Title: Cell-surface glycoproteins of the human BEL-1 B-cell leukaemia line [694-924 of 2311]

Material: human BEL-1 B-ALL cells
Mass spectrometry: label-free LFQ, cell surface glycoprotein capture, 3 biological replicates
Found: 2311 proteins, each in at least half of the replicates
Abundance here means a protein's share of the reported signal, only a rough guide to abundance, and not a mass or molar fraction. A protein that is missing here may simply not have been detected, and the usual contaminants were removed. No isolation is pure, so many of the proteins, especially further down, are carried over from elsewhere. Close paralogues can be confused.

gene name,protein,abundance (%),seen in
ATP5MG,"ATP synthase F(0) complex subunit g, mitochondrial",0.015,3/3
SLC9A1,Sodium/hydrogen exchanger 1,0.015,3/3
NOC3L,Nucleolar complex protein 3 homolog,0.015,3/3
TRIP13,Pachytene checkpoint protein 2 homolog,0.015,3/3
PCK2,"Phosphoenolpyruvate carboxykinase [GTP], mitochondrial",0.015,3/3
OAS2,2'-5'-oligoadenylate synthase 2,0.015,3/3
MTA2,Metastasis-associated protein MTA2,0.015,3/3
GLS,"Glutaminase kidney isoform, mitochondrial",0.015,3/3
SRSF3,Serine/arginine-rich splicing factor 3,0.015,3/3
IMPDH2,Inosine-5'-monophosphate dehydrogenase 2,0.015,3/3
DLD,"Dihydrolipoyl dehydrogenase, mitochondrial",0.015,3/3
LCK,Tyrosine-protein kinase Lck,0.015,3/3
LRRC8B,Volume-regulated anion channel subunit LRRC8B,0.015,3/3
HADH,"Hydroxyacyl-coenzyme A dehydrogenase, mitochondrial",0.015,3/3
CAMK2D,Calcium/calmodulin-dependent protein kinase type II subunit delta,0.015,3/3
THRAP3,Thyroid hormone receptor-associated protein 3,0.015,3/3
SLAMF6,SLAM family member 6,0.015,3/3
PLXNB1,Plexin-B1,0.015,3/3
PTGER4,Prostaglandin E2 receptor EP4 subtype,0.015,3/3
SMARCC1,SWI/SNF complex subunit SMARCC1,0.015,3/3
PSMC1,26S proteasome regulatory subunit 4,0.015,3/3
CKAP5,Cytoskeleton-associated protein 5,0.015,3/3
TTYH3,Protein tweety homolog 3,0.015,3/3
ARL1,ADP-ribosylation factor-like protein 1,0.014,3/3
KIF22,Kinesin-like protein KIF22,0.014,3/3
NOP2,28S rRNA (cytosine(4447)-C(5))-methyltransferase,0.014,3/3
RPLP1,Large ribosomal subunit protein P1,0.014,3/3
YWHAG,14-3-3 protein gamma,0.014,3/3
KARS1,Lysine--tRNA ligase,0.014,3/3
IARS2,"Isoleucine--tRNA ligase, mitochondrial",0.014,3/3
KPNA2,Importin subunit alpha-1,0.014,3/3
ACAT1,"Acetyl-CoA acetyltransferase, mitochondrial",0.014,3/3
MACF1,"Microtubule-actin cross-linking factor 1, isoforms 1/2/3/4/5",0.014,3/3
POLD1,DNA polymerase delta catalytic subunit,0.014,3/3
RAD50,DNA repair protein RAD50,0.014,3/3
VDAC1,Non-selective voltage-gated ion channel VDAC1,0.014,3/3
KIRREL1,Kin of IRRE-like protein 1,0.014,3/3
SLC23A2,Solute carrier family 23 member 2,0.014,3/3
LDLR,Low-density lipoprotein receptor,0.014,3/3
GEMIN5,Gem-associated protein 5,0.014,3/3
STEAP3,Metalloreductase STEAP3,0.014,3/3
RPL26L1,Ribosomal protein uL24-like,0.014,3/3
IFNGR1,Interferon gamma receptor 1,0.014,3/3
CUL4A,Cullin-4A,0.014,3/3
LGALS1,Galectin-1,0.014,3/3
TOMM70,Mitochondrial import receptor subunit TOM70,0.014,3/3
USP9X,Ubiquitin carboxyl-terminal hydrolase 9X,0.014,3/3
MSN,Moesin,0.014,3/3
LAMP1,Lysosome-associated membrane glycoprotein 1,0.014,3/3
ECPAS,Proteasome adapter and scaffold protein ECM29,0.014,3/3
SEC63,Translocation protein SEC63 homolog,0.014,3/3
RASAL3,RAS protein activator like-3,0.014,3/3
EHD1,EH domain-containing protein 1,0.014,3/3
WDR1,WD repeat-containing protein 1,0.014,3/3
ARF1/ARF3,ADP-ribosylation factor 1,0.013,3/3
NOL9,Polynucleotide 5'-hydroxyl-kinase NOL9,0.013,3/3
MDN1,Midasin,0.013,3/3
DCTN1,Dynactin subunit 1,0.013,3/3
RAD21,Double-strand-break repair protein rad21 homolog,0.013,3/3
DPM1,Dolichol-phosphate mannosyltransferase subunit 1,0.013,3/3
RPL30,Large ribosomal subunit protein eL30,0.013,3/3
DNAJB6,DnaJ homolog subfamily B member 6,0.013,3/3
TOP1,DNA topoisomerase 1,0.013,3/3
NUP188,Nucleoporin NUP188,0.013,3/3
SNX2,Sorting nexin-2,0.013,3/3
MAT2A,S-adenosylmethionine synthase isoform type-2,0.013,3/3
NUP85,Nuclear pore complex protein Nup85,0.013,3/3
EIF5A/EIF5A2/EIF5AL1,Eukaryotic translation initiation factor 5A-1,0.013,3/3
RPL7L1,Ribosomal protein uL30-like,0.013,3/3
RHEB,GTP-binding protein Rheb,0.013,3/3
MYO9B,Unconventional myosin-IXb,0.013,3/3
RFC2,Replication factor C subunit 2,0.013,3/3
SIT1,Signaling threshold-regulating transmembrane adapter 1,0.013,3/3
RAB1A,Ras-related protein Rab-1A,0.013,3/3
SLC30A1,Proton-coupled zinc antiporter SLC30A1,0.013,3/3
NKRF,NF-kappa-B-repressing factor,0.013,3/3
RHOT2,Mitochondrial Rho GTPase 2,0.013,3/3
SLC26A6,Solute carrier family 26 member 6,0.013,3/3
FERMT3,Fermitin family homolog 3,0.013,3/3
SSR4,Translocon-associated protein subunit delta,0.013,3/3
CALU,Calumenin,0.013,3/3
GNB1,Guanine nucleotide-binding protein G(I)/G(S)/G(T) subunit beta-1,0.013,3/3
TMC6,Transmembrane channel-like protein 6,0.013,3/3
ATP11B,Phospholipid-transporting ATPase IF,0.013,3/3
SIGIRR,Single Ig IL-1-related receptor,0.013,3/3
MYL12A/MYL12B,Myosin regulatory light chain 12A,0.012,3/3
PPP1CB,Serine/threonine-protein phosphatase PP1-beta catalytic subunit,0.012,3/3
SCARB2,Lysosome membrane protein 2,0.012,3/3
LPXN,Leupaxin,0.012,3/3
NDUFB11,"NADH dehydrogenase [ubiquinone] 1 beta subcomplex subunit 11, mitochondrial",0.012,3/3
CLEC11A,C-type lectin domain family 11 member A,0.012,3/3
RSL1D1,Ribosomal L1 domain-containing protein 1,0.012,3/3
SERBP1,SERPINE1 mRNA-binding protein 1,0.012,3/3
SRSF7,Serine/arginine-rich splicing factor 7,0.012,3/3
PRMT1,Protein arginine N-methyltransferase 1,0.012,3/3
CNP,"2',3'-cyclic-nucleotide 3'-phosphodiesterase",0.012,3/3
DNAJC13,DnaJ homolog subfamily C member 13,0.012,3/3
ORAI3,Protein orai-3,0.012,3/3
MTHFD1L,"Monofunctional C1-tetrahydrofolate synthase, mitochondrial",0.012,3/3
DHX30,ATP-dependent RNA helicase DHX30,0.012,3/3
SLC26A2,Sulfate transporter,0.012,3/3
SRSF11,Serine/arginine-rich splicing factor 11,0.012,3/3
XRN2,5'-3' exoribonuclease 2,0.012,3/3
MRPL16,Large ribosomal subunit protein uL16m,0.012,3/3
TCOF1,Treacle protein,0.012,3/3
AP3B1,AP-3 complex subunit beta-1,0.012,3/3
HNRNPH3,Heterogeneous nuclear ribonucleoprotein H3,0.012,3/3
AAAS,Aladin,0.012,3/3
NDUFA13,NADH dehydrogenase [ubiquinone] 1 alpha subcomplex subunit 13,0.012,3/3
NME1,Nucleoside diphosphate kinase A,0.012,3/3
SNRPD3,Small nuclear ribonucleoprotein Sm D3,0.012,3/3
CHAMP1,Chromosome alignment-maintaining phosphoprotein 1,0.012,3/3
SMARCA2,SWI/SNF-related matrix-associated actin-dependent regulator of chromatin subfamily A member 2,0.012,3/3
AP3D1,AP-3 complex subunit delta-1,0.012,3/3
DHFR,Dihydrofolate reductase,0.012,3/3
U2SURP,U2 snRNP-associated SURP motif-containing protein,0.012,3/3
RAB21,Ras-related protein Rab-21,0.012,3/3
NCAPG,Condensin complex subunit 3,0.012,3/3
UTP20,Small subunit processome component 20 homolog,0.012,3/3
RFTN1,Raftlin,0.012,3/3
GRB2,Growth factor receptor-bound protein 2,0.012,3/3
NR3C1,Glucocorticoid receptor,0.012,3/3
SRP72,Signal recognition particle subunit SRP72,0.012,3/3
LDHA,L-lactate dehydrogenase A chain,0.012,3/3
EPB41L2,Band 4.1-like protein 2,0.011,3/3
ADCY7,Adenylate cyclase type 7,0.011,3/3
EIF3L,Eukaryotic translation initiation factor 3 subunit L,0.011,3/3
HSD17B4,Peroxisomal multifunctional enzyme type 2,0.011,3/3
HK1,Hexokinase-1,0.011,3/3
ADAM22,Disintegrin and metalloproteinase domain-containing protein 22,0.011,3/3
MRPL15,Large ribosomal subunit protein uL15m,0.011,3/3
FTSJ3,pre-rRNA 2'-O-ribose RNA methyltransferase FTSJ3,0.011,3/3
RHOA,Transforming protein RhoA,0.011,3/3
SRM,Spermidine synthase,0.011,3/3
IKZF2,Zinc finger protein Helios,0.011,3/3
RPL22,Large ribosomal subunit protein eL22,0.011,2/3
IGLL1,Immunoglobulin lambda-like polypeptide 1,0.011,3/3
ACTN4,Alpha-actinin-4,0.011,3/3
SMPD4,Sphingomyelin phosphodiesterase 4,0.011,3/3
SPCS3,Signal peptidase complex subunit 3,0.011,3/3
CENPV,Centromere protein V,0.011,3/3
ANXA11,Annexin A11,0.011,3/3
MYO1G,Unconventional myosin-Ig,0.011,3/3
RFC3,Replication factor C subunit 3,0.011,3/3
HSD17B10,3-hydroxyacyl-CoA dehydrogenase type-2,0.011,3/3
NUP155,Nuclear pore complex protein Nup155,0.011,3/3
FBLL1,RNA 2'-O-methyltransferase FBLL1,0.011,2/3
CYB5R3,NADH-cytochrome b5 reductase 3,0.011,3/3
SCRIB,Protein scribble homolog,0.011,3/3
NOB1,RNA-binding protein NOB1,0.011,3/3
NTPCR,Cancer-related nucleoside-triphosphatase,0.011,3/3
PMPCB,Mitochondrial-processing peptidase subunit beta,0.011,3/3
BAZ1A,Bromodomain adjacent to zinc finger domain protein 1A,0.011,3/3
TUBGCP2,Gamma-tubulin complex component 2,0.011,3/3
CCT7,T-complex protein 1 subunit eta,0.011,3/3
SAFB,Scaffold attachment factor B1,0.011,3/3
CBX3,Chromobox protein homolog 3,0.011,3/3
OXSR1,Serine/threonine-protein kinase OSR1,0.011,3/3
ACADVL,"Very long-chain specific acyl-CoA dehydrogenase, mitochondrial",0.011,3/3
SELL,L-selectin,0.011,3/3
PCID2,PCI domain-containing protein 2,0.011,3/3
ARHGEF6,Rho guanine nucleotide exchange factor 6,0.011,3/3
P2RY8,S-geranylgeranyl-glutathione receptor P2RY8,0.011,3/3
MAP1S,Microtubule-associated protein 1S,0.011,3/3
EIF2S2,Eukaryotic translation initiation factor 2 subunit 2,0.011,3/3
RNF130,E3 ubiquitin-protein ligase RNF130,0.011,3/3
AHCY,Adenosylhomocysteinase,0.011,3/3
HELLS,Lymphoid-specific helicase,0.011,3/3
NOC2L,Nucleolar complex protein 2 homolog,0.011,3/3
PSMC3,26S proteasome regulatory subunit 6A,0.011,3/3
LDHB,L-lactate dehydrogenase B chain,0.01,3/3
FZD2,Frizzled-2,0.01,3/3
RHOG,Rho-related GTP-binding protein RhoG,0.01,3/3
FIBP,Acidic fibroblast growth factor intracellular-binding protein,0.01,3/3
AHSA1,Activator of 90 kDa heat shock protein ATPase homolog 1,0.01,3/3
CAPZA1,F-actin-capping protein subunit alpha-1,0.01,3/3
ERO1A,ERO1-like protein alpha,0.01,3/3
ARPC4,Actin-related protein 2/3 complex subunit 4,0.01,3/3
TMEM165,Putative divalent cation/proton antiporter TMEM165,0.01,3/3
SUGP2,SURP and G-patch domain-containing protein 2,0.01,3/3
KHSRP,Far upstream element-binding protein 2,0.01,3/3
ASS1,Argininosuccinate synthase,0.01,3/3
MELTF,Melanotransferrin,0.01,3/3
CDK2,Cyclin-dependent kinase 2,0.01,3/3
NDC1,Nucleoporin NDC1,0.01,3/3
EIF3I,Eukaryotic translation initiation factor 3 subunit I,0.01,3/3
DDX10,Probable ATP-dependent RNA helicase DDX10,0.01,3/3
FAS,Tumor necrosis factor receptor superfamily member 6,0.01,3/3
SLC31A1,High affinity copper uptake protein 1,0.01,3/3
PRDX2,Peroxiredoxin-2,0.01,3/3
LARP1,La-related protein 1,0.01,3/3
CLN6,Ceroid-lipofuscinosis neuronal protein 6,0.01,3/3
RBM15,RNA-binding protein 15,0.01,3/3
EMC1,ER membrane protein complex subunit 1,0.01,3/3
POGZ,Pogo transposable element with ZNF domain,0.01,3/3
COPB2,Coatomer subunit beta',0.0099,3/3
CLIC1,Chloride intracellular channel protein 1,0.0099,3/3
ACOT9,"Acyl-coenzyme A thioesterase 9, mitochondrial",0.0099,3/3
SNRPD2,Small nuclear ribonucleoprotein Sm D2,0.0099,3/3
RAB33B,Ras-related protein Rab-33B,0.0099,3/3
SLC38A2,Sodium-coupled neutral amino acid symporter 2,0.0099,3/3
NDUFA5,NADH dehydrogenase [ubiquinone] 1 alpha subcomplex subunit 5,0.0098,3/3
FDXR,"NADPH:adrenodoxin oxidoreductase, mitochondrial",0.0098,3/3
DOCK11,Dedicator of cytokinesis protein 11,0.0098,3/3
EIF3D,Eukaryotic translation initiation factor 3 subunit D,0.0098,3/3
SDHA,"Succinate dehydrogenase [ubiquinone] flavoprotein subunit, mitochondrial",0.0098,3/3
ACTR2,Actin-related protein 2,0.0097,3/3
SNRPB/SNRPN,Small nuclear ribonucleoprotein-associated proteins B and B',0.0097,3/3
QARS1,Glutamine--tRNA ligase,0.0096,3/3
SF3B6,Splicing factor 3B subunit 6,0.0096,3/3
ELAC2,Zinc phosphodiesterase ELAC protein 2,0.0096,3/3
SEC16A,Protein transport protein Sec16A,0.0096,3/3
PDHA1,"Pyruvate dehydrogenase E1 component subunit alpha, somatic form, mitochondrial",0.0096,3/3
SIN3A,Paired amphipathic helix protein Sin3a,0.0096,3/3
YWHAE,14-3-3 protein epsilon,0.0095,3/3
RAB5C,Ras-related protein Rab-5C,0.0095,3/3
NGLY1,Peptide-N(4)-(N-acetyl-beta-glucosaminyl)asparagine amidase,0.0095,3/3
TIMM50,Mitochondrial import inner membrane translocase subunit TIM50,0.0095,3/3
ATP5PO,"ATP synthase peripheral stalk subunit OSCP, mitochondrial",0.0094,3/3
YARS1,"Tyrosine--tRNA ligase, cytoplasmic",0.0094,3/3
CTBP2,C-terminal-binding protein 2,0.0093,3/3
RPL35,Large ribosomal subunit protein uL29,0.0093,3/3
IGF2BP2,Insulin-like growth factor 2 mRNA-binding protein 2,0.0093,3/3
MAGT1,Dolichyl-diphosphooligosaccharide--protein glycosyltransferase subunit MAGT1,0.0093,3/3
DDX46,Probable ATP-dependent RNA helicase DDX46,0.0093,3/3
TRIM25,E3 ubiquitin/ISG15 ligase TRIM25,0.0092,3/3
GSTP1,Glutathione S-transferase P,0.0092,3/3
RAB18,Ras-related protein Rab-18,0.0092,3/3
RCN1,Reticulocalbin-1,0.0091,3/3
EEF1D,Elongation factor 1-delta,0.0091,3/3
ARF4,ADP-ribosylation factor 4,0.0091,2/3